## Chloroplast stem-loop binding protein of 41 kDa b, chloroplastic (VIT_14s0060g00820) in Vitis vinifera

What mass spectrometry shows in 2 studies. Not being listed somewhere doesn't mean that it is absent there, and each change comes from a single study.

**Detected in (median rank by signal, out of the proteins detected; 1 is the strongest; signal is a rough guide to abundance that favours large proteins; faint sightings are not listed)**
• leaf | rank 19 of 2900 (1 study)
• leaf (Vitis vinifera with Grapevine red blotch virus) | rank 23 of 3000 (1 study)
• young leaf | rank 43 of 2400 (1 study)
• young leaf (Vitis vinifera with Grapevine red blotch virus) | rank 44 of 2400 (1 study)
• leaf petiole (Vitis vinifera with Grapevine red blotch virus) | rank 470 of 4000 (1 study)
• leaf petiole | rank 480 of 3900 (1 study)
• berry mesocarp | rank 780 of 1400 (1 study)

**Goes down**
• veraison vs pre-veraison, in berry mesocarp of Niagara Rosada grapevine: 2.7x (n=3)